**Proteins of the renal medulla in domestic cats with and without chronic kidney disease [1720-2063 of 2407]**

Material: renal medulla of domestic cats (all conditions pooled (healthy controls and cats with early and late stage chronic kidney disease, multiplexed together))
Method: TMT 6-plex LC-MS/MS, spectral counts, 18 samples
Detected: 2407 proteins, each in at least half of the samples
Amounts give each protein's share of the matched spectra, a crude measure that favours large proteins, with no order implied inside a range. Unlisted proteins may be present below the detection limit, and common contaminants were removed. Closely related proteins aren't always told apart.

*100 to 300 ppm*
A0ABI7W566 (Chitinase domain-containing protein 1)
A0ABI7WED9 (nucleoside-diphosphate kinase)
ALDH1A1 (Aldehyde dehydrogenase domain-containing protein) [A0ABI7YR29]
BCL2L2-PABPN1 (BCL2L2-PABPN1 readthrough) [A0ABI7YD02]
CCL16 (C-C motif chemokine) [A0ABI7YZ07]
CLIC5 (Chloride intracellular channel protein) [A0ABI7Z8C3]
FNTA (Protein farnesyltransferase/geranylgeranyltransferase type-1 subunit alpha) [A0ABI7YEF4]
GCSH (Glycine cleavage system H protein) [A0ABI7WT39]
HDGFL3 (PWWP domain-containing protein) [A0ABI7ZYB6]
HMBS (Porphobilinogen deaminase) [D3W810]
HSPA12B (Heat shock protein family A (Hsp70) member 12B) [A0ABI8AJT4]
IDE (Insulin degrading enzyme) [A0ABI7XGX2]
LYRM4 (Complex 1 LYR protein domain-containing protein) [A0ABI7XZ97]
MMAA (Metabolism of cobalamin associated A) [A0ABI7ZM88]
NDUFB7 (NADH dehydrogenase [ubiquinone] 1 beta subcomplex subunit 7) [A0ABI8AS26]
NPLOC4 (NPL4 homolog, ubiquitin recognition factor) [A0ABI7ZIV0]
PPP1R1A (Protein phosphatase 1 regulatory subunit 1A) [A0ABI8A379]
PTGIS (Prostacyclin synthase) [A0ABI7XVQ9]
RAB3A (Ras-related protein Rab-3) [A0ABI8ASV4]
SEC13 (Protein SEC13 homolog) [A0ABI7X234]
SNRPB (Small nuclear ribonucleoprotein-associated protein) [A0ABI7YX08]
SNRPE (Small nuclear ribonucleoprotein E) [A0ABI7YWN8]
TOM1 (Target of myb1 membrane trafficking protein) [A0ABI7Z382]
UFD1 (Ubiquitin recognition factor in ER associated degradation 1) [A0ABI7ZZC1]

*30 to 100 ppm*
A0A291NGT3 (IgH variable region)
A0ABI7VQR8 (Biliverdin reductase catalytic domain-containing protein)
A0ABI7VUD8 (Large ribosomal subunit protein uL2)
A0ABI7VV31 (ATP synthase F(0) complex subunit e, mitochondrial)
A0ABI7WED8 (UBC core domain-containing protein)
A0ABI7WM92 (Cytosol aminopeptidase domain-containing protein)
A0ABI7WV51 (Ras-related protein Rab)
A0ABI7WXP0 (COP9 signalosome subunit 8)
A0ABI7X503 (Multiple coagulation factor deficiency 2, ER cargo receptor complex subunit)
A0ABI7X6W9 (Multifunctional fusion protein)
A0ABI7X7M6 (Drebrin like)
A0ABI7X8P1 (3-dehydrosphinganine reductase)
A0ABI7XAB1 (C-X9-C motif containing 1)
A0ABI7XQS5 (Ig-like domain-containing protein)
A0ABI7XUW7 (Large ribosomal subunit protein P1)
A0ABI7XY32 (Methyltransferase domain-containing protein)
A0ABI7Y7D1 (Complex I assembly factor TIMMDC1, mitochondrial)
A0ABI7YHM0 (RAB5C, member RAS oncogene family)
A0ABI7YWX1 (ES1 protein homolog, mitochondrial)
A0ABI7ZLH7 (Dynein light chain)
A0ABI7ZNN2 (Cystatin domain-containing protein)
A0ABI7ZVS4 (Carbohydrate kinase FGGY N-terminal domain-containing protein)
A0ABI7ZZQ4 (Isochorismatase domain containing 2)
A0ABI8A4G8 (FXYD domain-containing ion transport regulator)
A0ABI8A508 (Receptor expression-enhancing protein 6)
A0ABI8A561 (Mitochondrial ribosomal protein L48)
A0ABI8AAC6 (V-type proton ATPase subunit D)
A0ABI8AGC1 (NADH dehydrogenase [ubiquinone] 1 subunit C2)
A0ABI8ALF3 (Uncharacterized protein)
A0ABI8AT15 (Large ribosomal subunit protein eL20)
ABHD11 (sn-1-specific diacylglycerol lipase ABHD11) [A0ABI8A0M6]
ABR (Active breakpoint cluster region-related protein) [A0ABI8ANQ3]
ACTR10 (Actin related protein 10) [A0ABI7XXD6]
ADPRS (ADP-ribosylhydrolase ARH3) [A0ABI7ZRU0]
AGO1 (Argonaute RISC component 1) [A0ABI7ZPI5]
AGPAT2 (1-acylglycerol-3-phosphate O-acyltransferase) [A0ABI8A931]
AHCYL1 (S-adenosyl-L-homocysteine hydrolase NAD binding domain-containing protein) [A0ABI7YAT9]
AIMP2 (Aminoacyl tRNA synthase complex-interacting multifunctional protein 2) [A0ABI7WM67]
AIP (peptidylprolyl isomerase) [A0ABI7YWV5]
AMN (Protein amnionless) [A0ABI7X4K0]
AMT (Aminomethyltransferase) [A0ABI7ZV58]
ANKS1A (Ankyrin repeat and sterile alpha motif domain containing 1A) [A0ABI8A7W1]
APOO (MICOS complex subunit) [A0ABI7VXA9]
ARFGEF2 (SEC7 domain-containing protein) [A0ABI7ZQU6]
ARL1 (ADP ribosylation factor like GTPase 1) [A0ABI7YNE4]
ARPC1B (Actin-related protein 2/3 complex subunit) [A0ABI7WC40]
ARPC3 (Actin-related protein 2/3 complex subunit 3) [A0ABI7WY44]
ATG3 (Ubiquitin-like-conjugating enzyme ATG3) [A0ABI7X8A8]
ATP11C (Phospholipid-transporting ATPase) [A0ABI7WJZ1]
ATP2B4 (Calcium-transporting ATPase) [A0ABI7YRU4]
ATP5MJ (ATP synthase membrane subunit 6.8PL) [A0ABI7X8G5]
BAIAP2 (BAR/IMD domain-containing adapter protein 2) [A0ABI7ZSN9]
BCS1L (Mitochondrial chaperone BCS1) [A0ABI7YQZ1]
BTF3 (Transcription factor BTF3) [A0ABI7YQ82]
BTF3L4 (Transcription factor BTF3) [A0ABI7YSI8]
C2 (Complement C2) [A0ABI7YSI3]
CA3 (Carbonic anhydrase) [A0ABI7XYG0]
CCDC22 (Coiled-coil domain-containing protein 22) [A0ABI7W8B4]
CD34 (CD34 molecule) [A0ABI7W8G8]
CD38 (ADP-ribosyl cyclase/cyclic ADP-ribose hydrolase 1) [A0ABI7YHT3]
CD9 (CD9 antigen) [P40239]
CDC5L (Cell division cycle 5 like) [A0ABI7YMY0]
CENPB (Centromere protein B) [A0ABI8AK14]
CHCHD10 (Coiled-coil-helix-coiled-coil-helix domain containing 10) [A0ABI8AFX8]
CIAPIN1 (Anamorsin) [A0ABI7VW82]
CLEC14A (C-type lectin domain-containing protein) [A0ABI7X6E6]
CLIC6 (Chloride intracellular channel protein) [A0ABI7XXY1]
CLNS1A (Methylosome subunit pICln) [A0ABI8AGU2]
CLPX (ClpX-type ZB domain-containing protein) [A0ABI7YHG1]
CLUH (Clustered mitochondria protein homolog) [A0ABI8AGX8]
COL4A5 (Collagen IV NC1 domain-containing protein) [A0ABI7XRG3]
COQ8A (Atypical kinase COQ8A, mitochondrial) [A0ABI7WZK6]
CPSF2 (Cleavage and polyadenylation specificity factor subunit 2) [A0ABI7XXX1]
CPT2 (Ubiquitin-like modifier-activating enzyme ATG7) [A0ABI7XJM3]
CREG1 (Apolipoprotein D) [A0ABI7X9G9]
CSAD (Cysteine sulfinic acid decarboxylase) [A0ABI8AMP6]
CSTB (Cystatin domain-containing protein) [A0ABI7XP06]
CTC1 (CST complex subunit CTC1) [A0ABI8AJV6]
CTPS2 (CTP synthase) [A0ABI7W2S4]
CTSS (Cathepsin S) [A0ABI7ZVM4]
CUL3 (Cullin family profile domain-containing protein) [A0ABI7YR21]
CYGB (superoxide dismutase) [A0ABI7YZ98]
CZIB (Density-regulated protein) [A0ABI7YPF8]
DAD1 (Dolichyl-diphosphooligosaccharide--protein glycosyltransferase subunit DAD1) [A0ABI7YVW9]
DAP3 (Small ribosomal subunit protein mS29) [A0ABI7WXA9]
DCAKD (Dephospho-CoA kinase domain containing) [A0ABI7WYV4]
DDRGK1 (DDRGK domain-containing protein 1) [A0ABI8AJB5]
DDX19A (RNA helicase) [A0ABI7WAL5]
DECR2 (Peroxisomal 2,4-dienoyl-CoA reductase [(3E)-enoyl-CoA-producing]) [A0ABI7WMM6]
DIABLO (Direct IAP-binding protein with low pI) [A0ABI8AHJ3]
DLGAP4 (DLG associated protein 4) [A0ABI8AEY5]
DMTN (HP domain-containing protein) [A0ABI7Z725]
DNAJB2 (J domain-containing protein) [A0ABI8A3M4]
DPP4 (Dipeptidyl peptidase 4) [Q9N2I7]
DRG2 (OBG-type G domain-containing protein) [A0ABI8A7S1]
DYNLT1 (Dynein light chain Tctex-type 1) [A0ABI7Y888]
EFEMP2 (EGF-like domain-containing protein) [A0ABI7ZLY4]
EFHD2 (EF-hand domain-containing protein) [A0ABI8AK86]
EIF1AX (Ribosomal protein S6 kinase) [A0ABI7VY58]
EIF3E (Eukaryotic translation initiation factor 3 subunit E) [A0ABI7WE45]
EIF3H (Eukaryotic translation initiation factor 3 subunit H) [A0ABI7XPR8]
EIF3J (Eukaryotic translation initiation factor 3 subunit J) [A0ABI8A955]
EIF3M (Eukaryotic translation initiation factor 3 subunit M) [A0ABI7XKE9]
EIF4H (Chaperone DnaJ C-terminal domain-containing protein) [A0ABI8ARW2]
ELMO1 (ELMO domain-containing protein) [A0ABI7WGA2]
EMD (LEM domain-containing protein) [A0ABI7VTM4]
EMILIN1 (Elastin microfibril interfacer 1) [A0ABI7XES5]
EML4 (EMAP like 4) [A0ABI7Z535]
ENDOG (Endonuclease) [A0ABI8AHV6]
ENO2 (phosphopyruvate hydratase) [A0ABI7YLD6]
ENTPD1 (Ectonucleoside triphosphate diphosphohydrolase 1) [A0ABI7WXF9]
ENY2 (Transcription and mRNA export factor ENY2) [A0ABI7WH25]
EPB41L1 (FERM domain-containing protein) [A0ABI7ZQX0]
EPN1 (ENTH domain-containing protein) [A0ABI7ZUU4]
EPS15 (Epidermal growth factor receptor pathway substrate 15) [A0ABI7Z131]
EXOC3 (Exocyst complex component 3) [A0ABI7VQD9]
EXOC4 (Exocyst complex component Sec8) [A0ABI7WRG9]
FAM114A1 (Family with sequence similarity 114 member A1) [A0ABI7ZDH7]
FAM136A (Protein FAM136A) [A0ABI7X973]
FAM162A (Protein FAM162A) [A0ABI7YZA8]
FAM98A (Family with sequence similarity 98 member A) [A0ABI7WT26]
FANCL (FA complementation group L) [A0ABI7VQZ9]
FCGR2B (Ig-like domain-containing protein) [A0ABI7XBL7]
FDX1 (Adrenal ferredoxin) [A0ABI7XKX0]
FERMT3 (PH domain-containing protein) [A0ABI8AMF2]
FHL3 (LIM zinc-binding domain-containing protein) [A0ABI7Y877]
FHOD1 (Formin homology 2 domain containing 1) [A0ABI7W7X1]
FKBP5 (peptidylprolyl isomerase) [A0ABI7ZQD1]
FMR1 (Fragile X messenger ribonucleoprotein 1) [A0ABI7WGL7]
FOLR1 (Folate receptor-like domain-containing protein) [A0ABI8A8Z9]
FOXRED1 (FAD-dependent oxidoreductase domain-containing protein 1) [A0ABI7YWZ9]
FRZB (Insulin-like growth factor-binding protein 2) [A0ABI7YYT0]
FUCA1 (Alpha-L-fucosidase) [A0ABI8ANH3]
G3BP1 (G3BP stress granule assembly factor 1) [A0ABI7ZPH9]
GADD45GIP1 (Large ribosomal subunit protein mL64) [A0ABI8AS52]
GALNS (N-acetylgalactosamine-6-sulfatase) [A0ABI7WMC6]
GARRE1 (Tudor domain-containing protein) [A0ABI8A734]
GBA (Glucosylceramidase) [A0ABI7WYW2]
GBP5 (GB1/RHD3-type G domain-containing protein) [A0ABI7YYC0]
GGACT (Gamma-glutamylaminecyclotransferase) [A0ABI7WN98]
GLRX5 (Glutaredoxin 5) [A0ABI7XGU3]
GMPPA (GDP-mannose pyrophosphorylase A) [A0ABI7ZGH5]
GNAI3 (G protein subunit alpha i3) [A0ABI7ZTR9]
GNE (UDP-N-acetylglucosamine 2-epimerase domain-containing protein) [A0ABI7WWR0]
GNG2 (Guanine nucleotide-binding protein subunit gamma) [A0ABI7WGN8]
GNPDA1 (Glucosamine-6-phosphate isomerase) [A0ABI8AIC2]
GORASP2 (PDZ GRASP-type domain-containing protein) [A0ABI7YVC2]
GOSR2 (Golgi SNAP receptor complex member 2) [A0ABI7XWC0]
GPLD1 (Phosphatidylinositol-glycan-specific phospholipase D) [A0ABI7ZE68]
GSTM3 (Glutathione S-transferase) [A0ABI7ZZL2]
H2AC21 (Histone H2A) [A0ABI8A910]
HDAC6 (Histone deacetylase domain-containing protein) [A0ABI7WAT4]
HGFAC (HGF activator) [A0ABI7Z6V4]
HIP1R (Huntingtin interacting protein 1 related) [A0ABI7YNX3]
HMGB2 (High mobility group protein B2) [A0ABI7ZNP3]
HMMR (Hyaluronan mediated motility receptor) [A0ABI7WVI6]
HNRNPH2 (RRM domain-containing protein) [A0ABI7YA06]
HSD17B6 (Hydroxysteroid 17-beta dehydrogenase 6) [A0ABI7X751]
IGF2R (Insulin like growth factor 2 receptor) [A0ABI7ZK70]
IGFBP3 (Insulin-like growth factor-binding protein 3) [A0ABI7X3Y3]
IL16 (Pro-interleukin-16) [A0ABI7ZVL7]
KLKB1 (Kallikrein B1) [A0ABI7X684]
KPNA4 (Importin subunit alpha) [A0ABI7WUW3]
KPNA5 (Importin subunit alpha) [A0ABI7XM86]
KRAS (KRAS proto-oncogene, GTPase) [A0ABI7XVG0]
LARP1 (HTH La-type RNA-binding domain-containing protein) [A0ABI7X0W8]
LOC101082948 (Cytochrome c oxidase assembly factor 6) [A0ABI7YNJ9]
LOC101086605 (Cathepsin L1) [A0ABI7WP54]
LOC101090556 (Tubulin alpha chain) [A0ABI7VQG5]
LOC101096635 (Solute carrier family 7 member 13) [A0ABI7XTZ2]
LOC123382514 (Docosahexaenoic acid omega-hydroxylase CYP4F3-like) [A0ABI8AIV5]
LRRC47 (B3/B4 tRNA-binding domain-containing protein) [A0ABI8AMI9]
LSM7 (LSM7 homolog, U6 small nuclear RNA and mRNA degradation associated) [A0ABI7YHN9]
M6PR (MRH domain-containing protein) [A0ABI7ZR65]
MAGOH (Mago homolog, exon junction complex subunit) [A0ABI7ZGD4]
MBNL1 (C3H1-type domain-containing protein) [A0ABI7WYG6]
MCAT (Malonyl-CoA:ACP transacylase (MAT) domain-containing protein) [A0ABI7ZQP1]
MFF (Mitochondrial fission factor) [A0ABI7ZZE7]
MFN2 (Dynamin-type G domain-containing protein) [A0ABI8AIN0]
MGAM (P-type domain-containing protein) [A0ABI7Z024]
MGP (Matrix Gla protein) [A0ABI7ZVR7]
MICALL2 (MICAL like 2) [A0ABI7WA07]
MOB1B (MOB kinase activator 1B) [A0ABI7X7R4]
MOGAT3 (Acyltransferase) [A0ABI7W8V4]
MRPL19 (Large ribosomal subunit protein bL19m) [A0ABI7Z790]
MRPL45 (Large ribosomal subunit protein mL45) [A0ABI7XXR6]
MT-CO1 (Cytochrome c oxidase subunit 1) [P48888]
MT-ND4 (NADH-ubiquinone oxidoreductase chain 4) [P48916]
MTCL3 (SOGA coiled-coil domain-containing protein) [A0ABI7XHH6]
MTDH (Metadherin) [A0ABI7ZI33]
MTPN (Myotrophin) [A0ABI7WJ49]
MYADM (MARVEL domain-containing protein) [A0ABI7YKD4]
NAA15 (N-alpha-acetyltransferase 15, NatA auxiliary subunit) [A0ABI7VRR0]
NADK2 (NAD kinase 2, mitochondrial) [A0ABI7YD83]
NAE1 (NEDD8-activating enzyme E1 regulatory subunit) [A0ABI7W4F6]
NAPG (Gamma-soluble NSF attachment protein) [A0ABI7W8V1]
NASP (Nuclear autoantigenic sperm protein) [A0ABI8A0V1]
NCAM1 (Neural cell adhesion molecule 1) [A0ABI7ZJP6]
NCEH1 (Neutral cholesterol ester hydrolase 1) [A0ABI7WPK8]
NDRG3 (N-myc downstream-regulated gene 3 protein) [A0ABI8ADY8]
NDUFB11 (NADH dehydrogenase [ubiquinone] 1 beta subcomplex subunit 11, mitochondrial) [A0ABI7W8B5]
NES (IF rod domain-containing protein) [A0ABI7WPZ5]
NEXN (Ig-like domain-containing protein) [A0ABI7XGP1]
NFS1 (cysteine desulfurase) [A0ABI7ZVE7]
NFU1 (NFU1 iron-sulfur cluster scaffold) [A0ABI7ZC78]
NIT1 (CN hydrolase domain-containing protein) [A0ABI7YAU8]
NOL3 (CARD domain-containing protein) [A0ABI7W7I4]
NT5DC1 (5'-nucleotidase domain containing 1) [A0ABI7XHP1]
NUDT16 (U8 snoRNA-decapping enzyme) [A0ABI7ZD74]
NUDT2 (Bis(5'-nucleosyl)-tetraphosphatase [asymmetrical]) [A0ABI7XF66]
NUP210 (Nucleoporin 210) [A0ABI7XEN2]
OSBPL1A (Oxysterol-binding protein) [A0ABI7WE52]
OSGEP (N(6)-L-threonylcarbamoyladenine synthase) [A0ABI7XE95]
PADI2 (Protein-arginine deiminase) [A0ABI8AK59]
PALS1 (Protein PALS1) [A0ABI8AA53]
PCNA (DNA sliding clamp PCNA) [A0ABI7XM71]
PCOLCE (Procollagen C-endopeptidase enhancer) [A0ABI7W876]
PDAP1 (Casein kinase substrate phosphoprotein PP28 domain-containing protein) [A0ABI7WC42]
PDCD10 (Programmed cell death protein 10 dimerisation domain-containing protein) [A0ABI7WU57]
PDLIM4 (PDZ and LIM domain protein 4) [A0ABI7ZDX7]
PDS5B (PDS5 cohesin associated factor B) [A0ABI7ZZU5]
PEX14 (Peroxisomal membrane protein PEX14) [A0ABI8A219]
PGM5 (Phosphoglucomutase 5) [A0ABI7ZEQ0]
PGRMC1 (Membrane-associated progesterone receptor component 1) [A0ABI7VWR1]
PHYKPL (5-phosphohydroxy-L-lysine phospho-lyase) [A0ABI7ZHG5]
PKN2 (protein kinase C) [A0ABI7YXM7]
PLAA (Phospholipase A2 activating protein) [A0ABI7YV21]
PLCD1 (Phosphoinositide phospholipase C) [A0ABI7WPV0]
PPFIBP1 (SAM domain-containing protein) [A0ABI7XI43]
PPIF (Peptidyl-prolyl cis-trans isomerase) [A0ABI7Z3F0]
PPIH (Peptidyl-prolyl cis-trans isomerase) [G3XEW8]
PPM1B (protein-serine/threonine phosphatase) [A0ABI7XXW5]
PPM1G (protein-serine/threonine phosphatase) [A0ABI7X5V2]
PPM1K (PPM-type phosphatase domain-containing protein) [A0ABI7ZDR5]
PRG3 (C-type lectin domain-containing protein) [A0ABI7Y8M1]
PRKAG1 (5'-AMP-activated protein kinase subunit gamma-1) [A0ABI7Z8H6]
PROC (Vitamin K-dependent protein C) [Q28412]
PRRC2A (BAT2 N-terminal domain-containing protein) [A0ABI7ZDB4]
PSMB1 (Proteasome subunit beta) [A0ABI7YW95]
PSMC3 (ATP binding cassette subfamily E member 1) [A0ABI7VRY4]
PUDP (Pseudouridine 5'-phosphatase) [A0ABI7VXN7]
RAB11FIP5 (RAB11 family interacting protein 5) [A0ABI7XL84]
RAB3GAP2 (RAB3 GTPase activating non-catalytic protein subunit 2) [A0ABI7W399]
RAB5B (RAB5B, member RAS oncogene family) [A0ABI7ZJK2]
RAB6A (RAB6A, member RAS oncogene family) [A0ABI7YVD7]
RAP1GAP (Rap-GAP domain-containing protein) [A0ABI8AHA6]
RBM25 (RNA binding motif protein 25) [A0ABI7ZGC1]
RBMS1 (RRM domain-containing protein) [A0ABI7ZS92]
RCN2 (EF-hand domain-containing protein) [A0ABI7YAS5]
RCN3 (EF-hand domain-containing protein) [A0ABI7ZP81]
REEP5 (Receptor expression-enhancing protein) [A0ABI7Z4J3]
RHCG (Ammonium transporter Rh type C) [A0ABI7XR08]
RHOB (Ras homolog family member B) [A0ABI7X2F6]
RHOT1 (Mitochondrial Rho GTPase) [A0ABI8A565]
RMDN1 (Regulator of microtubule dynamics protein 1) [A0ABI7YKP8]
ROCK1 (Rho-associated protein kinase) [A0ABI7WP36]
RPL35 (Large ribosomal subunit protein uL29) [A0ABI7Z7H5]
RPL36AL (Ribosomal protein L36a) [A0ABI7Y9U9]
RPS27L (40S ribosomal protein S27) [A0ABI7YTY6]
SAP18 (18 kDa Sin3-associated polypeptide) [A0ABI7Z2J1]
SARNP (SAP domain-containing protein) [A0ABI7ZEJ0]
SCAMP3 (Secretory carrier-associated membrane protein) [A0ABI7WZ06]
SDCBP (PDZ domain-containing protein) [A0ABI7WBG1]
SDHC (Succinate dehydrogenase cytochrome b560 subunit, mitochondrial) [A0ABI7XSM6]
SEC23IP (DDHD domain-containing protein) [A0ABI7X0V6]
SEH1L (SEH1 like nucleoporin) [A0ABI7WBN0]
SELENOF (Selenoprotein F) [A0ABI7YRJ7]
SELENOO (Selenoprotein O) [A0ABI7ZX50]
SGK2 (Serum/glucocorticoid regulated kinase 2) [A0ABI7YT59]
SGPL1 (sphinganine-1-phosphate aldolase) [A0ABI7XME8]
SH3BGRL2 (SH3 domain binding glutamate rich protein like 2) [A0ABI7Y875]
SHBG (Sex hormone-binding globulin) [A0ABI8A7Z9]
SIRPA (Ig-like domain-containing protein) [A0ABI8ALJ4]
SLC22A12 (Major facilitator superfamily (MFS) profile domain-containing protein) [A0ABI7ZDX3]
SLC25A24 (EF-hand domain-containing protein) [A0ABI7Y9C3]
SLC37A4 (Major facilitator superfamily (MFS) profile domain-containing protein) [A0ABI7Y3C4]
SLC3A2 (Glycosyl hydrolase family 13 catalytic domain-containing protein) [A0ABI8A966]
SLC7A8 (Large neutral amino acids transporter small subunit 2) [A0ABI7YEF6]
SMARCC2 (SWI/SNF related, matrix associated, actin dependent regulator of chromatin subfamily c member 2) [A0ABI7ZTV6]
SMPD2 (sphingomyelin phosphodiesterase) [A0ABI7VWU4]
SNRPD1 (Small nuclear ribonucleoprotein Sm D1) [A0ABI7WNU5]
SNRPG (Small nuclear ribonucleoprotein G) [A0ABI7X8X9]
SPART (MIT domain-containing protein) [A0ABI7ZCJ8]
SPINK1 (Serine protease inhibitor Kazal-type 1) [A0ABI7Z5B4]
SRSF10 (RRM domain-containing protein) [A0ABI8ABJ2]
SRSF2 (Serine/arginine-rich splicing factor 2) [A0ABI7Z0P2]
SSR4 (Translocon-associated protein subunit delta) [A0ABI7VS97]
ST3GAL6 (Type 2 lactosamine alpha-2,3-sialyltransferase) [A0ABI7XEM5]
STOML2 (Band 7 domain-containing protein) [A0ABI7WXV1]
STX12 (t-SNARE coiled-coil homology domain-containing protein) [A0ABI7YZ35]
SUMO2 (Small ubiquitin like modifier 2) [A0ABI8AK76]
SUN2 (SUN domain-containing protein) [A0ABI7YQ98]
SYNGR2 (Synaptogyrin) [A0ABI8A8G6]
SYNPO (Synaptopodin) [A0ABI7YHV3]
TBL2 (Transducin beta like 2) [A0ABI8A5C6]
TCERG1 (Transcription elongation regulator 1) [A0ABI7YSV4]
TECR (Trans-2,3-enoyl-CoA reductase) [A0ABI8ASG0]
TES (Testin) [A0M8S5]
THOP1 (Thimet oligopeptidase) [A0ABI7YAK7]
THRAP3 (Thyroid hormone receptor associated protein 3) [A0ABI7YUA9]
TK2 (Deoxynucleoside kinase domain-containing protein) [A0ABI7W428]
TMED2 (GOLD domain-containing protein) [A0ABI7ZMR5]
TMED4 (GOLD domain-containing protein) [A0ABI7XRY0]
TMEM109 (Transmembrane protein 109) [A0ABI8ANI3]
TMEM119 (Transmembrane protein 119) [A0ABI8A1L8]
TNPO3 (Exportin-1/Importin-beta-like domain-containing protein) [A0ABI7X138]
TPP2 (Tripeptidyl-peptidase 2) [A0ABI7WPX7]
TPRKB (TP53RK binding protein) [A0ABI7XF25]
TRA2B (RRM domain-containing protein) [A0ABI8A1B8]
TRNT1 (tRNA nucleotidyl transferase 1) [A0ABI7W1L8]
TWF1 (Twinfilin-1) [A0ABI7XZJ4]
UBFD1 (Ubiquitin-like domain-containing protein) [A0ABI7ZP53]
UCHL5 (Ubiquitin carboxyl-terminal hydrolase) [A0ABI7Y4R4]
USH1C (PDZ domain-containing protein) [A0ABI7XVH8]
USP24 (ubiquitinyl hydrolase 1) [A0ABI7ZRG4]
VAMP2 (V-SNARE coiled-coil homology domain-containing protein) [A0ABI8AJA3]
VBP1 (Prefoldin subunit 3) [A0ABI7VUC2]
VPS35L (VPS35 endosomal protein-sorting factor-like) [A0ABI7ZDQ0]
WARS2 (tryptophan--tRNA ligase) [A0ABI7Z8J9]
WASL (WASP like actin nucleation promoting factor) [A0ABI7W1E7]